A0A287S930 Uncharacterized protein in Hordeum vulgare

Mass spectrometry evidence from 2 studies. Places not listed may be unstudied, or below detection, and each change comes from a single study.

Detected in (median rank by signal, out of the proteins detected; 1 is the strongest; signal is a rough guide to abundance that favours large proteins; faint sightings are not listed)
  root tip | no. 1300 of 3900 (1 study)
  shoot | no. 930 of 1800 (1 study)

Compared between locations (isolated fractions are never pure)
  shoot vs root, untreated, in Hordeum vulgare: 4x higher (n=3)